== Homo sapiens Transmembrane protein 177 (TMEM177) ==

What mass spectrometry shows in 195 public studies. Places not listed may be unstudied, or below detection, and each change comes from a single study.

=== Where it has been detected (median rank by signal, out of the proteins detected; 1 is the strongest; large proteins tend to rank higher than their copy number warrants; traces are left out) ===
- iPSC-derived dopaminergic neurons  #310 of 8800 (1 study)
- Merkel cell carcinoma xenograft tumor (Homo sapiens with Mus musculus)  #2700 of 11000 (1 study)
- jejunal enterocytes  #2100 of 6200 (1 study)
- VL-17A cells  #2300 of 6100 (1 study)
- dentate gyrus  #2200 of 4900 (1 study)
- skin tumor  #2500 of 6500 (1 study)
- sperm  #2600 of 6800 (2 studies, 2300 to 2900)
- temporal cortex  #2200 of 4800 (2 studies, 1900 to 2600)
- iPSC-derived midbrain progenitor cells  #2700 of 6700 (1 study)
- Caco-2 cells  #2400 of 5200 (1 study)
- hepatocytes  #2400 of 4800 (4 studies, 2100 to 3000)
- jejunal mucosa  #2700 of 6400 (1 study)
- MIA PaCa-2 cells  #3000 of 7700 (2 studies, 2700 to 3300)
- primary hepatocytes  #2500 of 5400 (2 studies, 1900 to 3200)
- cerebral cortex  #2700 of 6100 (2 studies, 2600 to 2800)
- frontal cortex  #2300 of 4100 (1 study)
- occipital artery  #2400 of 4200 (1 study)
- heart left ventricle  #3000 of 6800 (2 studies, 2600 to 3400)
- HepG2 cells  #3300 of 8000 (10 studies, middle half 2900 to 3800)
- liver  #2900 of 5800 (6 studies, 2200 to 4200)
- induced hepatocytes  #2900 of 5900 (1 study)
- soleus muscle  #2300 of 3600 (1 study)
- LGG275 astrocytoma cells  #2900 of 5300 (1 study)
- LNCaP cells  #3500 of 7700 (2 studies, 2900 to 4200)
- CD4+ T cells  #3600 of 7700 (1 study)
- liver spheroids  #3100 of 5900 (1 study)
- heart  #2600 of 4200 (1 study)
- kidney  #3200 of 5400 (2 studies, 2300 to 4000)
- right atrium  #3100 of 5200 (1 study)
- THP-1 cells  #3400 of 6100 (3 studies, 380 to 4200)
- thoracic aorta  #3600 of 6800 (1 study)
- A549 cells  #3800 of 7400 (8 studies, middle half 3600 to 4400)
- AML cells  #3600 of 6600 (1 study)
- OV231 cells  #3800 of 7200 (1 study)
- HEK293T cells  #3800 of 7400 (11 studies, middle half 2600 to 4600)
- breast tumor  #3000 of 4600 (1 study)
- iPSC-derived cardiomyocytes  #4700 of 11000 (1 study)
- OVCAR-8 cells  #3500 of 6000 (1 study)
- embryonic stem cells  #3800 of 7100 (2 studies, 3500 to 4000)
- A2780 cells  #3900 of 7600 (2 studies, 3200 to 4700)
- HEK293 cells  #4000 of 7500 (15 studies, middle half 3400 to 4900)
- iPSC-derived neurons  #4000 of 7600 (2 studies, 3200 to 4800)
- CA1 region of hippocampus  #3300 of 5300 (1 study)
- jejunal enteroids  #3800 of 6700 (1 study)
- Huh7 cells (Homo sapiens with SARS coronavirus)  #3700 of 6500 (1 study)
- N/TERT-1 keratinocytes  #3900 of 6900 (1 study)
- interventricular septum  #3500 of 5400 (1 study)
- Panc-1 cells  #4300 of 7800 (3 studies, 3000 to 5400)
- K562 cells  #4100 of 7100 (5 studies, 1200 to 4500)
- SK-N-BE(2) cells  #4300 of 7600 (1 study)
- myocardium  #3800 of 6000 (1 study)
- THP-1 macrophages  #3700 of 5500 (2 studies, 3600 to 3700)
- fibroblasts  #4300 of 7600 (1 study)
- pancreatic islets  #4100 of 6900 (1 study)
- A549 cells (Homo sapiens with Influenza A virus)  #4600 of 8600 (1 study)
- SW1463 cells  #4600 of 8600 (1 study)
- Huh7 cells  #4400 of 7900 (6 studies, 3700 to 6400)
- MCF10A cells  #4300 of 7200 (3 studies, 4000 to 5900)
- Huh7 cells (Homo sapiens with Severe acute respiratory syndrome coronavirus 2)  #4400 of 7600 (1 study)
- induced pluripotent stem cells  #4600 of 7800 (5 studies, 3700 to 5400)
- intestinal organoid monolayers (Homo sapiens with microbial community)  #4100 of 6300 (1 study)
- medulloblastoma  #4700 of 8200 (1 study)
- Huh7 cells (Homo sapiens with MERS coronavirus)  #4300 of 6900 (1 study)
- medulloblastoma tumor  #4700 of 8300 (1 study)
- QBI-293 cells  #4400 of 7000 (1 study)
- 293T cells (Homo sapiens with Severe acute respiratory syndrome coronavirus 2)  #4600 of 7600 (1 study)
- white matter  #4400 of 6900 (1 study)
- prostate cancer cells  #5200 of 9600 (1 study)
- 293T cells  #4600 of 7600 (1 study)
- SW480 cells  #4400 of 6900 (5 studies, 2500 to 5000)
- MV4-11 cells  #4900 of 8400 (2 studies, 4800 to 5100)
- SH-SY5Y cells  #5000 of 8400 (3 studies, 4400 to 5000)
- ovarian tumor  #5100 of 8900 (1 study)
- MCF7 cells  #4800 of 8000 (3 studies, 3200 to 5300)
- MEG-01 cells  #4600 of 7300 (2 studies, 4300 to 5000)
- PC-3 cells  #5200 of 9000 (1 study)
- enteroids  #4300 of 6300 (1 study)
- KM12C cells  #4500 of 6800 (1 study)
- LNCaP AI cells  #4500 of 6700 (1 study)
- iPSC-derived macrophages  #5300 of 9100 (1 study)
- OVCAR-3 cells  #5200 of 8700 (2 studies, 4600 to 5800)
- skin organoid epidermis  #4700 of 7100 (1 study)
- HT-29 cells  #5300 of 9100 (3 studies, 5000 to 5900)
- H441 cells  #4900 of 7700 (2 studies)
- DLD-1 cells  #5100 of 8100 (2 studies, 4200 to 6000)
- KM12 cells  #4600 of 6700 (1 study)
- MDA-MB-231 cells  #5500 of 9400 (1 study)
- Flp-In T-REx 293 cells  #5200 of 8300 (1 study)
- transplanted colon organoids  #4700 of 6700 (1 study)
- BE(2)-C cells  #5100 of 7400 (1 study)
- HCT116 cells  #5500 of 8300 (3 studies, 3900 to 7000)
- HAP1 cells  #5600 of 8500 (3 studies, 4600 to 5900)
- LS180 cells  #6500 of 11000 (1 study)
- HT-1080 cells  #5600 of 8200 (1 study)
- colorectal tumor  #6200 of 10000 (1 study)
- NCI-H660 cells  #6100 of 9500 (1 study)
- mobilized peripheral blood CD34+ cells  #5800 of 8300 (1 study)
- D283 Med cells  #6200 of 9600 (1 study)
- MDA-MB-468 cells  #6600 of 11000 (1 study)
- lung  #6000 of 8800 (1 study)
- trophectoderm-like cells  #6000 of 8600 (1 study)
- 1321N1 cells  #7100 of 11000 (1 study)
- SK-MEL-28 cells  #7200 of 11000 (1 study)

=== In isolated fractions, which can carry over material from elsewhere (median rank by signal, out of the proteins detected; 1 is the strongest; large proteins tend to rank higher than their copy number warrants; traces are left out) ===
- HEK293T cells, mitochondria  #650 of 2700 (1 study)
- HEK293 cells, mitochondria  #1300 of 7000 (2 studies, 620 to 2000)
- induced pluripotent stem cells, mitochondria-enriched membranes  #940 of 3300 (1 study)

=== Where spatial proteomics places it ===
- mitochondrion  U2OS cells, NCI-H1568 cells, NCI-H2009 cells, HEK293 cells, iNeurons
- mitochondrial membrane  HCC827 cells, MCF7 cells, NCI-H322 cells, U251 cells

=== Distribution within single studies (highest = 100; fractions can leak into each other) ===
- HCC1569 cells 100, LCC2 cells 61, SK-BR-3 cells 59, HCC1954 cells 56, down to BT-549 cells 35
- hepatocytes 100, Kupffer cells 30, hepatic stellate cells 8
- MN-60 cells 100, COG-LL-402h cells 96, Kasumi-9 cells 78, 697 cells 78, down to Jurkat cells 26
- HepG2 cells 100, Huh7 cells 53, Hep3B cells 47, HuH-1 cells 44, down to HLF cells 11
- HepG2 cells 100, Huh7 cells 53, Hep3B cells 47, PH5CH-LTm cells 47, down to HLF cells 11
- fractions of MDA-MB-231 cells: blebbisomes 100, motile vesicles 95, large extracellular vesicles 44

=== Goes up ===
- 14 days of differentiation (PBS) vs undifferentiated [human neural stem cells differentiated in culture for 14 days vs human neural stem cells in culture]: 1.6-fold (n=3)
- gefitinib-resistant HCC827/GR vs parental HCC827 [human HCC827 lung adenocarcinoma cells]: 1.9-fold (n=3)
- hypoxia (1% O2, 1 week) vs normoxia (21% O2) [human HEK293 wild-type cells]: 1.6-fold (n=3)
- DMAC1 knockout vs wild type [human HEK293T cells]: 2.5-fold (n=3)
- FOXRED1 knockout vs wild type [human HEK293T cells]: 2.1-fold (n=3)
- NDUFA8 knockout vs wild type [human HEK293T cells]: 2.1-fold (n=3)
- NDUFAF1 knockout vs wild type [human HEK293T cells]: 2.3-fold (n=3); this study has 6 more such comparisons
- Torin2 (24 h) vs DMSO [human HMC3 microglial cells]: 1.7-fold (n=3)
- Inflachromene (5 days) vs untreated [proliferative early-passage human IMR90 lung fibroblasts]: quantified only in Inflachromene (n=3)
- induced hepatocytes vs iPSCs, both control [induced hepatocytes differentiated from human iPSCs in culture vs human induced pluripotent stem cells]: quantified only in iHep control (n=5)
- day 14 of neuronal induction vs undifferentiated iPSCs [human iPSC-derived cells carrying doxycycline-inducible NGN2, cultured feeder-free]: 3-fold (n=3)
- day 11 of differentiation vs day 0 iPSCs [human Ff-I01 iPSCs differentiated into hepatocyte-like cells in 2D culture]: 1.5-fold (n=3)
- day 13 of differentiation vs day 0 iPSCs [human Ff-I01 iPSCs differentiated into hepatocyte-like cells in 2D culture]: 2.4-fold (n=3)
- day 17 of differentiation vs day 0 iPSCs [human Ff-I01 iPSCs differentiated into hepatocyte-like cells in 2D culture]: 4.6-fold (n=2)
- day 21 of differentiation vs day 0 iPSCs [human Ff-I01 iPSCs differentiated into hepatocyte-like cells in 2D culture]: 3.2-fold (n=3)
- LNCaP prostate cancer cells vs benign RWPE-1 cells, both in MEM [human LNCaP prostate cancer cells vs human RWPE-1 benign prostate epithelial cells]: 3-fold (n=3)
- DOT1L inhibitor plus EZH2 inhibitor vs DMSO [human OCI-Ly18 diffuse large B cell lymphoma cells]: 1.6-fold (n=4)
- KSFM vs MEM culture medium in RWPE-1 cells [human RWPE-1 benign prostate epithelial cells]: 1.9-fold (n=3)
- differentiation for 10 days vs undifferentiated, wild type [human SH-SY5Y neuroblastoma cells]: 3.2-fold (n=3)
- long-term endurance training vs untrained, in men [vastus lateralis skeletal muscle of adult men]: 1.5-fold (n=9)
- CDS2 knockout vs control sgRNA [human SK-MEL-2 melanoma cells]: 1.7-fold (n=4)
- day 60 vs day 40 [intact dorsal forebrain-enriched telencephalic organoids grown from human H9 embryonic stem cells]: 1.3-fold (n=3)
- TBXT-inhibiting DARPin D4 vs control DARPin E3_5, both with IGFBP3 knockout [human UM-Chor1 chordoma cells expressing Cas9]: 1.8-fold (n=3)

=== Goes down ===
- gefitinib (48 h) vs untreated, both with control siRNA [human A431 epidermoid carcinoma cells]: 1.3-fold (n=3)
- 3D culture vs 2D culture [human C3A hepatocellular carcinoma cells]: 1.7-fold (n=3)
- MFN2 knockout vs wild type [human HEK293 cells]: 1.5-fold (n=5)
- chronic heat stress 39 °C for 4 days vs 37 °C, Hsp90α knockout [human HEK293T cells]: 2.2-fold (n=3)
- chronic heat stress 39 °C for 4 days vs 37 °C, Hsp90β knockout [human HEK293T cells]: 1.8-fold (n=3)
- day 1 vs day 0 of neuronal differentiation [H9 human embryonic stem cells differentiating into induced neurons by NGN2 induction]: 1.3-fold (n=2)
- day 2 vs day 0 of neuronal differentiation [H9 human embryonic stem cells differentiating into induced neurons by NGN2 induction]: 1.4-fold (n=2)
- day 4 vs day 0 of neuronal differentiation [H9 human embryonic stem cells differentiating into induced neurons by NGN2 induction]: 1.5-fold (n=2)
- day 6 vs day 0 of neuronal differentiation [H9 human embryonic stem cells differentiating into induced neurons by NGN2 induction]: 1.6-fold (n=2); this study has 3 more such comparisons
- 100 nM CG-428 (6 h) vs DMSO [human KM-12 colorectal cancer cells]: quantified only in DMSO 6 h (n=3)
- temozolomide for 6 days vs untreated [human U251 glioblastoma cells under continuous temozolomide treatment]: 3.3-fold (n=5)
- temozolomide for 10 days vs untreated [human U251 glioblastoma cells under continuous temozolomide treatment]: 2.1-fold (n=5)

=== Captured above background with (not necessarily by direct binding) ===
- TMEM126A-Flag pull-down vs wild-type control, digitonin [anti-FLAG pull-downs from human cultured cells]: quantified only in TMEM126A-Flag Dig (n=3)
- L444P GCase pull-down vs empty vector control [anti-FLAG pull-downs from human Flp-In T-REx HEK293 cells inducibly expressing V5-FLAG-tagged GCase or empty vector]: 4-fold (n=2)
- SLC6A8 wild-type pull-down vs GFP alone [Strep-Tactin pull-downs from human HEK293 Jump-In cells expressing Strep-HA tagged bait]: 12-fold (n=2)
- FLAG-TOM20 pull-down vs control pull-down [anti-FLAG pull-downs of mitochondria from human HEK293 Flp-In T-REx cells]: 2.5-fold (n=4)
- EGFP-MAST1 truncation mast27 pull-down vs EGFP alone [GFP-Trap pull-downs from human HEK293 cells overexpressing EGFP-tagged constructs]: quantified only in MAST1 trunc 27 (n=3)
- EGFP-MAST1 truncation mast116 pull-down vs EGFP alone [GFP-Trap pull-downs from human HEK293 cells overexpressing EGFP-tagged constructs]: quantified only in MAST1 trunc 116 (n=3)
- EGFP-MAST1 truncation mast168 pull-down vs EGFP alone [GFP-Trap pull-downs from human HEK293 cells overexpressing EGFP-tagged constructs]: quantified only in MAST1 trunc 168 (n=3)
- lysosomal APEX2 (LAMP1) vs cytosolic APEX2 (NES) [streptavidin pull-downs of APEX2-biotinylated proteins from human HEK293T cells]: 2.8-fold (n=3)
- FLAG-USP19 pull-down vs FLAG-MXRA8 pull-down [anti-FLAG pull-downs from human HEK293T cells]: 2.6-fold (n=4)
- APEX2-ULK1-K46I vs APEX2 alone, both tethered to mitochondria [APEX2 proximity-labelling streptavidin pull-downs from human U2OS Flp-In T-REx cells expressing mitochondria-anchored FRB-FIS1]: 3.7-fold (n=3)

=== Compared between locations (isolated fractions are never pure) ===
- hepatic stellate cells vs hepatocytes [Homo sapiens]: 10-fold lower (n=3)
- HepG2 cells vs PH5CH hepatocytes [Homo sapiens]: 2.7-fold higher (n=3)
- HLE cells vs PH5CH hepatocytes [Homo sapiens]: 2.6-fold lower (n=3)
- MoVes vs small EVs [extracellular vesicles from human MDA-MB-231 breast cancer cells]: quantified only in MoVes (n=3)